Pleckstrin homology-like domain family A member 2 (PHLDA2), Homo sapiens

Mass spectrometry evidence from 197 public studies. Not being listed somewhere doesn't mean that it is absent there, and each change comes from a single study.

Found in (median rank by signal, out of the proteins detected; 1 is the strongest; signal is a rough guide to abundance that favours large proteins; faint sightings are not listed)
- MelJuSo cells [rank 720 of 6700 (1 study)]
- IMR-90 cells [rank 980 of 7500 (1 study)]
- HCT-15 cells [rank 1600 of 5400 (1 study)]
- A431 cells [rank 2100 of 7900 (3 studies, 1200 to 2200)]
- melanoma cells [rank 2100 of 7400 (1 study)]
- DU145 cells [rank 2000 of 6200 (2 studies, 1800 to 2200)]
- HPAF-II cells [rank 1200 of 1900 (1 study)]
- SQ20B cells [rank 1500 of 3200 (1 study)]
- SK-MEL-147 cells [rank 2500 of 8000 (1 study)]
- colon cancer cells [rank 2200 of 6100 (1 study)]
- BLM cells [rank 2500 of 7700 (1 study)]
- MDA-MB-468 cells [rank 2300 of 6200 (4 studies, 880 to 4200)]
- EGI-1 cells [rank 2300 of 5800 (1 study)]
- JSQ-3 cells [rank 1800 of 3300 (1 study)]
- LPS141 cells [rank 2500 of 6600 (1 study)]
- HCT116 cells [rank 2600 of 6100 (22 studies, middle half 1800 to 3300)]
- A431/CCKBR cells [rank 1900 of 3500 (1 study)]
- MDA-MB-231 cells [rank 2600 of 6000 (10 studies, middle half 2500 to 3100)]
- prostate cancer cells [rank 3300 of 9600 (1 study)]
- 22Rv1 cells [rank 2500 of 5600 (4 studies, 400 to 3300)]
- limbal epithelial stem cells [rank 2200 of 4100 (1 study)]
- KYSE-270 cells [rank 3100 of 8300 (1 study)]
- SCC61 cells [rank 2000 of 3300 (1 study)]
- HaCaT cells (Homo sapiens with Human alphaherpesvirus 1) [rank 2800 of 6600 (1 study)]
- fibroblasts [rank 2700 of 6200 (2 studies, 2400 to 3100)]
- bronchial epithelial cells (Homo sapiens with Severe acute respiratory syndrome coronavirus 2) [rank 2600 of 5400 (1 study)]
- SW1463 cells [rank 3400 of 8600 (1 study)]
- A549 cells (Homo sapiens with Influenza A virus) [rank 3100 of 6800 (2 studies, 3000 to 3200)]
- Calu-3 cells (Homo sapiens with Severe acute respiratory syndrome coronavirus 2) [rank 3300 of 7500 (2 studies, 1600 to 5000)]
- KM12 cells [rank 3100 of 6700 (1 study)]
- MCF10A cells [rank 3200 of 7200 (3 studies, 2900 to 3400)]
- A375 cells [rank 3400 of 8000 (3 studies, 2700 to 5700)]
- SNU-C5 cells (Homo sapiens with Escherichia coli) [rank 3600 of 9100 (1 study)]
- MDA-MB-231-LM2 cells [rank 2900 of 5600 (1 study)]
- Calu-3 cells [rank 3300 of 7400 (2 studies, 1500 to 5100)]
- cholangiocytes [rank 3300 of 7500 (1 study)]
- Huh7 cells [rank 3500 of 7700 (4 studies, 1200 to 6600)]
- SNU-C5 cells [rank 3600 of 8000 (1 study)]
- HUVEC-CS cells [rank 3100 of 5900 (1 study)]
- HT-1080 cells [rank 3700 of 8200 (3 studies, 2100 to 5200)]
- bronchial epithelial cells (Homo sapiens with Severe acute respiratory syndrome-related coronavirus) [rank 3000 of 5400 (1 study)]
- SU.86.86 cells [rank 3700 of 7900 (1 study)]
- placenta barrier model [rank 3500 of 7000 (1 study)]
- Panc-1 cells [rank 3400 of 6600 (5 studies, 1000 to 4500)]
- SK-OV-3 cells [rank 2900 of 4800 (3 studies, 2400 to 3400)]
- lung adenocarcinoma cells [rank 3600 of 7100 (2 studies, 3400 to 3700)]
- MD55A3 cells [rank 3700 of 7700 (1 study)]
- A1847 cells [rank 2800 of 4400 (1 study)]
- RKO cells [rank 3600 of 7300 (2 studies, 3100 to 4200)]
- bronchial epithelial cells [rank 3100 of 5500 (1 study)]
- PC-3 cells [rank 3700 of 7500 (5 studies, 2400 to 6100)]
- pancreatic cancer cells [rank 3400 of 6300 (1 study)]
- keratinocytes [rank 2800 of 4300 (1 study)]
- HaCaT cells [rank 4000 of 8400 (3 studies, 3100 to 4200)]
- skin organoid epidermis [rank 3700 of 7100 (1 study)]
- BJ-5ta cells [rank 3500 of 6400 (1 study)]
- jejunal enteroids [rank 3600 of 6700 (1 study)]
- DLD-1 cells [rank 4300 of 9300 (2 studies, 3500 to 5100)]
- H441 cells [rank 3900 of 7700 (2 studies, 3400 to 4400)]
- T47D cells [rank 3800 of 6900 (1 study)]
- HT-29 cells [rank 4000 of 7500 (5 studies, 1800 to 4700)]
- MCF7 cells [rank 4000 of 7000 (8 studies, middle half 2900 to 4500)]
- HFF-1 cells [rank 3800 of 6500 (2 studies, 2000 to 5700)]
- OE33 cells [rank 3500 of 5500 (1 study)]
- SUM159PT cells [rank 3800 of 6200 (2 studies, 3400 to 4200)]
- GAMG cells [rank 4100 of 7400 (1 study)]
- A549 cells [rank 4300 of 7700 (8 studies, middle half 3800 to 5100)]
- A549 cells (Homo sapiens with Simian adenovirus Y25 with Severe acute respiratory syndrome coronavirus 2) [rank 3900 of 6400 (1 study)]
- MIA PaCa-2 cells [rank 4500 of 8600 (1 study)]
- skin fibroblasts [rank 4200 of 7300 (2 studies, 3200 to 5300)]
- KM12C cells [rank 4100 of 6800 (1 study)]
- SH-SY5Y cells [rank 4500 of 8400 (1 study)]
- GP2d cells [rank 4100 of 6700 (1 study)]
- cultured cancer cells [rank 4500 of 8300 (1 study)]
- WM239A cells [rank 4200 of 7100 (1 study)]
- AsPC-1 cells [rank 4100 of 6700 (1 study)]
- SCaBER cells [rank 3700 of 5400 (1 study)]
- low-grade serous ovarian carcinoma cell lines [rank 3700 of 5500 (1 study)]
- PSN1 cells [rank 4800 of 8900 (1 study)]
- N/TERT-1 keratinocytes [rank 4300 of 6900 (1 study)]
- SW480 cells [rank 4800 of 8500 (3 studies, 2700 to 5100)]
- brain endothelial cells [rank 4800 of 8500 (1 study)]
- SK-BR-3 cells [rank 3900 of 5600 (1 study)]
- A-498 cells [rank 4500 of 7400 (1 study)]
- LM2 cells [rank 4400 of 7100 (1 study)]
- 1BR3-hTERT cells [rank 4600 of 7400 (1 study)]
- OECM-1 cells [rank 4400 of 6700 (1 study)]
- HFFF-TERT fibroblasts (Homo sapiens with human cytomegalovirus) [rank 4600 of 7300 (1 study)]
- LS1034 cells [rank 4800 of 7900 (1 study)]
- foreskin fibroblasts [rank 4600 of 7200 (1 study)]
- SW620 cells [rank 4500 of 7000 (2 studies, 4400 to 4600)]
- BT-549 cells [rank 4600 of 7000 (1 study)]
- mesenchymal stem cells [rank 4500 of 6800 (1 study)]
- SK-MEL-2 cells [rank 4400 of 6600 (1 study)]
- intestinal organoid monolayers (Homo sapiens with microbial community) [rank 4400 of 6300 (1 study)]
- SKOV3-IP1 cells [rank 4400 of 6300 (1 study)]
- NCI-H2030 cells [rank 4900 of 7900 (1 study)]
- kidney endothelial cells [rank 5200 of 8500 (1 study)]
- TIG-3 cells [rank 4600 of 6700 (1 study)]
- NCI-H1975 cells [rank 5000 of 7900 (1 study)]
- aortic endothelial cells [rank 5200 of 8600 (1 study)]
- fibroblasts (Homo sapiens with Murine respirovirus) [rank 5100 of 7300 (1 study)]
- head and neck squamous cell carcinoma tumor [rank 5700 of 9200 (1 study)]
- liver endothelial cells [rank 5500 of 8400 (1 study)]
- HepG2 cells [rank 5700 of 8900 (2 studies, 5000 to 6300)]
- lung endothelial cells [rank 5500 of 8500 (1 study)]
- embryoid bodies [rank 5800 of 8900 (1 study)]
- BT-20 cells [rank 5600 of 8100 (1 study)]
- cardiac endothelial cells [rank 5700 of 8400 (1 study)]
- 1321N1 cells [rank 6800 of 11000 (1 study)]
- LS180 cells [rank 7500 of 11000 (1 study)]

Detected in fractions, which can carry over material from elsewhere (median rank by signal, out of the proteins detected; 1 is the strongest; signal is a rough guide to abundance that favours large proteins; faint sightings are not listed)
- SK-OV-3 cells, extracellular vesicles [rank 190 of 1200 (1 study)]
- IMR-90 cells, insoluble fraction [rank 980 of 7300 (1 study)]
- MDA-MB-231 cells, extracellular vesicles [rank 560 of 2000 (1 study)]
- IMR-90 cells, soluble fraction [rank 1500 of 7100 (1 study)]

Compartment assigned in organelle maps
- cytoplasm [MRC-5 cells, fibroblasts]

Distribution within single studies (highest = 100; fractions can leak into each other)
- pleura cancer cell lines 100, upper aerodigestive tract cancer cell lines 49, thyroid cancer cells 43, esophagus cancer cell lines 36, down to haematopoietic and lymphoid cancer cell lines 7
- SK-BR-3 cells 100, HCC1954 cells 100, HCC70 cells 84, HCC1937 cells 62, down to HCC1187 cells 38
- BT-20 cells 100, HCC38 cells 53, SUM149PT cells 38, MDA-MB-157 cells 37, down to CAL-51 cells 14
- MDA-MB-468 cells 100, MDA-MB-231 cells 15, HCC1937 cells 11, MDA-MB-453 cells 10, down to HCC2157 cells 4
- KYSE-270 cells 100, SU.86.86 cells 69, TT cells 4
- CAL-33 cells 100, Jurkat cells 21, SK-N-AS cells 8, HEK293T cells 4
- PH5CH hepatocytes 100, HuH-6 cells 90, SNU-387 cells 87, HLF cells 50, down to HepG2 cells 9
- A431 cells 100, LPS141 cells 77, SK-MEL-147 cells 77, BLM cells 77, down to SK-MEL-2 cells 18
- PH5CM-LTb1 cells 100, PH5CH-LTm cells 81, PH5CH cells 80, Huh-6 cells 73, down to HepG2 cells 7
- fractions of MDA-MB-231 cells: motile vesicles 100, small extracellular vesicles 85, blebbisomes 53, large extracellular vesicles 32

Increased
- migrasomes purified from human 786-O renal carcinoma cells; ITM2B knockdown vs control: 2.2x (n=3)
- human A375 melanoma cells; CR-1-31-B (10 nM, 36 h) vs DMSO: 2.5x (n=4)
- BRAF-inhibitor-resistant human A375R melanoma cells selected with PLX4032 vs human A375 melanoma cells; BRAF-inhibitor-resistant A375R vs parental A375, both DMSO-treated: 2.1x (n=4)
- human A549 cells; NS1 G184R vs NS1 G184 virus (S103/I106 background): 1.8x (n=6)
- human A549 cells; NS1 G184R vs NS1 G184 virus (F103/M106 background): 1.9x (n=6)
- human A549 cells; influenza A virus infection (18 h) vs mock: 2.7x (n=3)
- differentiated polarized monolayers of human ARPE-19 cells; LPS (24 h) vs untreated: 1.7x (n=3)
- human ASC/TERT1 adipose-derived mesenchymal stem cells carrying an empty vector; osteogenic induction for 14 days vs growth medium (day 0), mock control cells: 1.8x (n=3)
- primary normal human bronchial epithelial cells (NHBE) grown in culture; SARS-CoV-2 infection vs mock, both vehicle-treated: 1.6x (n=6)
- cultured human cells; covalent PIN1 inhibitor CL41 vs DMSO: 1.3x (n=2)
- cultured human cells; FBL knockdown vs scrambled control, 48 h: 1.4x (n=3)
- embryoid bodies differentiated from human hi12 iPSCs vs human hi12 induced pluripotent stem cells; embryoid bodies vs iPSCs: 1.7x (n=3)
- embryoid bodies differentiated from human HS980 embryonic stem cells vs human HS980 embryonic stem cells; embryoid body differentiation vs undifferentiated stem cells: 1.9x (n=3)
- human gingival fibroblasts cultured in vitro; HSV-1 infection 36 h vs 0 h: 2.2x (n=3)
- human gingival fibroblasts cultured in vitro; HSV-1 infection 48 h vs 0 h: 2.1x (n=3)
- human gingival fibroblasts cultured in vitro; HSV-1 infection 72 h vs 0 h: 1.5x (n=3)
- human HCT116 colorectal cancer cells; BRG1 knockout after 8 months vs early time point: 1.4x (n=2)
- human HCT116 colorectal carcinoma cells; auranofin vs untreated control: 1.8x (n=3)
- human HCT116 cells with auxin-inducible degron-tagged UPF1; auxin-induced UPF1 depletion (24 h) vs DMSO: 1.7x (n=4)
- human HepG2 hepatoma cells; acetaminophen plus interleukin-6 vs interleukin-6 alone: quantified only in IL-6 + APAP (n=3)
- human HFFF-TERT fibroblasts; MG132 (from 2 h after infection) vs no MG132, in vaccinia virus infection at 12 h: 2.7x (n=3)
- human HT-1080 fibrosarcoma cells; miR-940 overexpression vs control pre-miR transfection: 1.8x (n=4)
- human HT-1080 fibrosarcoma cells; elesclomol with CuCl2 vs vehicle (DMSO): 1.5x (n=3)
- human Huh7 cells; 10 µM DUBTAC A1 (48 h) vs DMSO: 1.5x (n=3)
- human IMR90 lung fibroblasts; 8 uM Bortezomib (4 h) vs untreated, proliferative cells: 1.5x (n=4)
- human IMR90 lung fibroblasts; 8 uM Bortezomib (4 h) vs untreated, senescent cells: 1.5x (n=4)
- decellularized extracellular matrix deposited by iPSC-derived cardiac fibroblasts; pro-fibrotic conditions (no bFGF, higher seeding density) vs control (bFGF): 2.6x (n=3)
- human iPSC-derived endothelial cells vs human induced pluripotent stem cells; iPSC-derived endothelial cells (day 21) vs undifferentiated iPSCs: quantified only in iEC (n=3)
- human JMSU1 bladder cancer cells; erdafitinib-resistant vs parental: 2.2x (n=3)
- human LNCaP cells grown in charcoal-stripped serum medium; 10 nM R1881 vs ethanol vehicle: 2.9x (n=3)
- human MCF-7 breast cancer cells; FGF2 (24 h) vs control: quantified only in FGF2 24 h (n=3)
- human MCF-7 breast cancer cells; FGF4 (24 h) vs control: quantified only in FGF4 24 h (n=3)
- human MCF7 breast cancer cells; long-term estrogen-deprived (LTED) vs parental, both serum-starved and unstimulated: 2.2x (n=3)
- human MCF7 breast cancer cells; long-term estrogen-deprived (LTED) cells in their own estrogen-free medium vs parental cells in normal medium: 1.8x (n=3)
- human MDA-MB-231 breast cancer cells; palbociclib (7 days) vs DMSO, in serum-containing medium: 1.3x (n=2)
- human MDA-MB-231 breast cancer cells; actinomycin D (18 h) vs untreated: 1.9x (n=5)
- in vitro differentiated human SGBS adipocytes; 10 µM TCBPA vs DMSO (8 days): 1.8x (n=4)
- in vitro differentiated human SGBS adipocytes; 10 µM TCBPS vs DMSO (8 days): 1.9x (n=4)
- human SH-SY5Y neuroblastoma cells; FT671 vs DMSO, undifferentiated: quantified only in Undiff FT671 (n=3)
- human SW1222 colorectal cancer cells; acidic pH 6.4 vs pH 7.4, both in hypoxia: 4.1x (n=3)
- human SW620 colorectal adenocarcinoma cells vs human SW480 colorectal adenocarcinoma cells; SW620 vs SW480 cells: 1.5x (n=3)
- human U251 glioblastoma cells under continuous temozolomide treatment; temozolomide for 3 days vs untreated: 5.6x (n=5)
- human U251 glioblastoma cells under continuous temozolomide treatment; temozolomide for 6 days vs untreated: 13x (n=5)
- human U251 glioblastoma cells under continuous temozolomide treatment; temozolomide for 10 days vs untreated: 8.9x (n=5)
- human U251 glioblastoma cells under continuous temozolomide treatment; temozolomide for 13 days vs untreated: 4.6x (n=5)
- human U251 glioblastoma cells under continuous temozolomide treatment; temozolomide for 21 days vs untreated: 4.2x (n=5)
- human VL-17A cells (HepG2 derivative overexpressing alcohol dehydrogenase and CYP2E1); 100 mM ethanol for 48 h vs untreated: 1.6x (n=5)

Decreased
- human 1BR3-hTERT immortalized fibroblasts; 6 Gy irradiation (48 h) vs untreated, in PBRM1 knockout cells: 1.6x (n=2)
- human 22Rv1 prostate cancer cells; long-term zinc treatment vs untreated: 21x (n=3)
- human A1847 ovarian cancer cells; dBET6-resistant vs parental: 2.5x (n=4)
- human A1847 ovarian cancer cells; thalidomide-degrader-resistant vs parental: 2.6x (n=4)
- human A375 melanoma cells; vemurafenib (24 h) vs untreated: quantified only in untreated (n=3)
- human A375 melanoma cells; riboflavin-deficient vs 1 µM riboflavin medium, 144 h: 3.1x (n=5)
- human A431 epidermoid carcinoma cells; gefitinib (24 h) vs untreated, both with control siRNA: 1.6x (n=3)
- human A431 epidermoid carcinoma cells; gefitinib (48 h) vs untreated, both with control siRNA: 2x (n=3)
- human A431 epidermoid carcinoma cells; gefitinib (24 h) vs untreated, both with BCL6 siRNA: 1.3x (n=3)
- human A431 epidermoid carcinoma cells; gefitinib (48 h) vs untreated, both with BCL6 siRNA: 1.5x (n=3)
- human clear cell renal cell carcinoma (ccRCC) cell line cells; STBD1 siRNA knockdown vs control siRNA: 3.2x (n=3)
- human HCC827 lung adenocarcinoma cells; gefitinib-resistant HCC827/GR vs parental HCC827: 12x (n=3)
- human HEK cells with inducible His-tagged SPG7; doxycycline-induced SPG7 E409Q vs uninduced (DMSO): 2.2x (n=5)
- human HFFF-TERT fibroblasts; vaccinia virus 18 h vs 18 h mock: 1.8x (n=3)
- human HMC3 microglial cells; Torin2 (24 h) vs DMSO: 3.8x (n=3)
- proliferative early-passage human IMR90 lung fibroblasts; DMAG-17 (3 days) vs untreated: 3.2x (n=3)
- human LNCaP prostate cancer cells vs human RWPE-1 benign prostate epithelial cells; LNCaP prostate cancer cells vs benign RWPE-1 cells, both in MEM: quantified only in RWPE-1 MEM (n=3)
- human LNCaP cells; compound T (48 h) vs DMSO: quantified only in LNCaP DMSO (n=3)
- early-stage non-small cell lung cancer tumours; squamous cell carcinoma vs adenocarcinoma: 1.4x (n=32)
- early-stage non-small cell lung cancer tumours; large cell neuroendocrine carcinoma vs adenocarcinoma: 2x (n=10)
- human MCF7 breast cancer cells; tamoxifen-resistant (TAMR) vs parental, both serum-starved and unstimulated: quantified only in parental 0 min (n=3)
- human NCI-H1944 lung adenocarcinoma cells; IFN-γ (48 h) vs no IFN-γ, both with negative control siRNA: 1.6x (n=3)
- human NCI-H1944 lung adenocarcinoma cells; IFN-γ (24 h) vs no IFN-γ, both with PTP4A1 siRNA: 1.4x (n=3)
- human NCI-H1944 lung adenocarcinoma cells; IFN-γ (48 h) vs no IFN-γ, both with PTP4A1 siRNA: 2.2x (n=3)
- human PANC-1 pancreatic carcinoma cells; vvDD-IL15 vaccinia virus infection vs mock: 1.4x (n=4)
- human PANC-1 pancreatic carcinoma cells; vvDD-IL2 vaccinia virus infection vs mock: 1.5x (n=4)
- human PANC-1 pancreatic cancer cells; RMC-7977 (24 h) vs DMSO: 1.8x (n=3)
- human PANC-1 pancreatic cancer cells; RMC-7977 (168 h) vs DMSO: 2.7x (n=3)
- human PaTu-8902 pancreatic cancer cells; 500 nM brequinar (7 days) vs DMSO: 1.4x (n=3)
- human PaTu-8902 pancreatic cancer cells; 5 uM brequinar (7 days) vs DMSO: 1.3x (n=3)
- human PC3 cells; compound T (48 h) vs DMSO: quantified only in PC3 DMSO (n=3)
- primary human hepatocytes in culture; interleukin-6 plus diclofenac vs interleukin-6 alone (6 h): 3.8x (n=3)
- human RWPE-1 benign prostate epithelial cells; KSFM vs MEM culture medium in RWPE-1 cells: 1.7x (n=3)
- human SH-SY5Y neuroblastoma cells; differentiation for 10 days vs undifferentiated, wild type: 3.5x (n=3)
- human SW620 colorectal adenocarcinoma cells; Pladienolide B (1.5 nM, 48 h) vs untreated: 1.6x (n=3)
- PMA-differentiated human THP-1 macrophages; MVA infection (4 h) vs mock-infected (4 h): 2.1x (n=2)
- PMA-differentiated human THP-1 macrophages; MVA infection (12 h) vs mock-infected (12 h): 3.2x (n=2)
- PMA-differentiated human THP-1 macrophages; MVA infection with cytosine arabinoside (12 h) vs mock-infected (12 h): 2.6x (n=2)
- human naive pluripotent stem cells differentiated in 2D culture toward trophectoderm; 2% DMSO vs N2B27 medium without DMSO: 2.1x

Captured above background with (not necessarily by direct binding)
- anti-HA pull-downs from human HT29 colorectal cancer cells with doxycycline-induced transgene; POU5F1B-HA pull-down vs GFP control: 2.9x (n=3)
- affinity purifications from immortalized normal human astrocytes; PPP1CB-ALK pull-down vs empty vector pull-down: 2x (n=3)
- anti-GFP pull-downs from nuclear extracts of human MOLM13 cells expressing Menin-GFP; Menin-GFP pull-down vs control beads, untreated: quantified only in Menin-GFP (n=2)

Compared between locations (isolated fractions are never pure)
- Homo sapiens; foreskin fibroblasts vs HS980 embryonic stem cells: 3.1x higher (n=3)
- Homo sapiens; HCT116 vs HCT15 cells, both with BSA vehicle: 1.9x higher (n=6)
- Homo sapiens; HepG2 cells vs PH5CH hepatocytes: 12x lower (n=3)
- Homo sapiens; HLE cells vs PH5CH hepatocytes: 3.8x lower (n=3)
- Homo sapiens trophectoderm stem cells; extracellular vesicles vs whole cell lysate: 13x higher (n=6)

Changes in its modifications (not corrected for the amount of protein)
- S135 phosphorylation (Q53GA4): human DLD-1 cells; 10% serum (10 min) vs untreated: 4.7x lower (n=4)
- S141 phosphorylation (Q53GA4): human HaCaT cells; 10% serum (10 min) vs untreated: 1100x higher (n=4)
- S144 phosphorylation (Q53GA4): human 5637 bladder cancer cells; hypoxia and glucose deprivation vs normoxia and glucose-replete: 3.7x lower (n=3)
- S144 phosphorylation (Q53GA4): human cardiac myocytes (HCM) in culture; 10% serum (10 min) vs untreated: 2.7x lower (n=4)
- S144 phosphorylation (Q53GA4): human NCI-H358 lung cancer cells; MRTX1257 (72 h) vs DMSO: 1.4x lower (n=4)
- S144 phosphorylation (Q53GA4): human HaCaT cells; 10% serum (10 min) vs untreated: 5x lower (n=4)
- S144 phosphorylation (Q53GA4): human HCT116 cells; Salmonella infection (30 min) vs uninfected: 3.8x lower (n=3)
- S144 phosphorylation (Q53GA4): human HCT116 cells; Salmonella infection (2 h) vs uninfected: 2.6x lower (n=3)
- S144 phosphorylation (Q53GA4): human HCT116 cells; Salmonella infection for 2 h vs 30 min: 1.6x higher (n=3)
- S144 phosphorylation (Q53GA4): human ML-1 cells; 10% serum (10 min) vs untreated: 2.1x lower (n=4)
- S144 phosphorylation (Q53GA4): human PANC-1 pancreatic carcinoma cells; vvDD-IL2 vaccinia virus infection vs mock: 1.3x lower (n=4)
- S144 phosphorylation (Q53GA4): human pancreatic ductal adenocarcinoma cells; copanlisib plus subasumstat (24 h) vs vehicle control (24 h): 1.5x higher (n=3)
- S144 phosphorylation (Q53GA4): human SW837 colorectal cancer cells; MRTX1257 (24 h) vs DMSO: 1.5x lower (n=4)
- S144 phosphorylation (Q53GA4): human U251 glioblastoma cells; 10 µM L41 (72 h) vs untreated: 2.4x lower (n=4)
- S3 phosphorylation (Q53GA4): human HCT116 cells; Salmonella infection (30 min) vs uninfected: 7.4x higher (n=3)
- S3 phosphorylation (Q53GA4): human HCT116 cells; Salmonella infection (2 h) vs uninfected: 4.5x higher (n=3)
- S3 phosphorylation (Q53GA4): human HCT116 cells; Salmonella infection for 2 h vs 30 min: 2x lower (n=3)
- S42 phosphorylation (Q53GA4): human cardiac myocytes (HCM) in culture; 10% serum (10 min) vs untreated: 1.9x lower (n=4)
- S42 phosphorylation (Q53GA4): human NCI-H358 lung cancer cells; MRTX1257 (24 h) vs DMSO: 3x lower (n=4)
- S42 phosphorylation (Q53GA4): human NCI-H358 lung cancer cells; MRTX1257 (72 h) vs DMSO: 1.8x lower (n=4)
- S42 phosphorylation (Q53GA4): human HCT116 cells; Salmonella infection (30 min) vs uninfected: 2.5x lower (n=3)
- S42 phosphorylation (Q53GA4): human HCT116 cells; Salmonella infection (2 h) vs uninfected: 1.8x lower (n=3)
- S42 phosphorylation (Q53GA4): human HCT116 cells; Salmonella infection for 2 h vs 30 min: 1.5x higher (n=3)
- S42 phosphorylation (Q53GA4): human PANC-1 pancreatic carcinoma cells; vvDD-IL2 vaccinia virus infection vs mock: 2.6x lower (n=4)
- S42 phosphorylation (Q53GA4): human RPE1 epithelial cells; DYRK1B-SFB overexpression (doxycycline, 36 h) vs DYRK1B control line: 1.5x lower (n=2)
- S42 phosphorylation (Q53GA4): human SW-480 colorectal adenocarcinoma cells; LB-100 (4 µM, 12 h) vs untreated: 3.3x higher (n=4)
- S42 phosphorylation (Q53GA4): human SW837 colorectal cancer cells; MRTX1257 (24 h) vs DMSO: 1.5x lower (n=4)